## tryptophan--tRNA ligase (Wars2), Rattus norvegicus

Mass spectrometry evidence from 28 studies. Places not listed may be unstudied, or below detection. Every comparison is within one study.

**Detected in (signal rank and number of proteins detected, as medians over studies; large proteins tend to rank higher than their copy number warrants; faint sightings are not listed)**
R28 cells: no. 1300 of 4200 (1 study)
kidney tubules: no. 1600 of 5900 (1 study)
glomerulus: no. 2100 of 6200 (1 study)
heart left ventricle: no. 1600 of 3300 (4 studies, 640 to 1800)
kidney: no. 2400 of 7300 (3 studies, 1400 to 2900)
heart: no. 2000 of 4600 (5 studies, 1800 to 2800)
bone marrow mesenchymal stromal cells: no. 2900 of 7300 (1 study)
liver: no. 2400 of 4100 (3 studies, 1700 to 2500)
INS-1 cells: no. 2600 of 5000 (1 study)
left ventricle: no. 2700 of 5400 (1 study)
hippocampus: no. 3500 of 8500 (2 studies, 3200 to 3900)
left atrium: no. 2900 of 5600 (1 study)
atrial cardiomyocytes: no. 2600 of 4400 (1 study)
right atrium: no. 3000 of 5700 (1 study)
right ventricle: no. 2900 of 5300 (1 study)
INS-1E cells: no. 4000 of 10000 (1 study)
neurointermediate lobe of pituitary: no. 3500 of 7400 (2 studies, 3200 to 3900)
cardiomyocytes: no. 3000 of 5500 (1 study)
frontal cortex: no. 3600 of 5800 (2 studies, 3100 to 4100)

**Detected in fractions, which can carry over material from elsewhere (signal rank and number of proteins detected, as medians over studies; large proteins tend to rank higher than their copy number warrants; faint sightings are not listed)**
INS-1E cells, membranes: no. 1700 of 9300 (1 study)

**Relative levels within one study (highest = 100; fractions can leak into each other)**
fractions of INS-1E cells: membranes 100, whole 32, nucleus 11

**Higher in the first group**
angiotumoroid (tumor cells plus microvascular fragments) vs microvascular fragment spheroid, in angiotumoroids of primary rat breast tumor cells co-cultured with adipose-derived microvascular fragments in low-attachment culture vs spheroids of rat adipose-derived microvascular fragments grown in low-attachment culture: 2.1x (n=4)

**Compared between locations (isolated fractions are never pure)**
membrane fraction vs total lysate, in Rattus norvegicus INS-1E cells: 2.5x higher (n=3)
nucleus vs total lysate, in Rattus norvegicus INS-1E cells: 2.8x lower (n=3)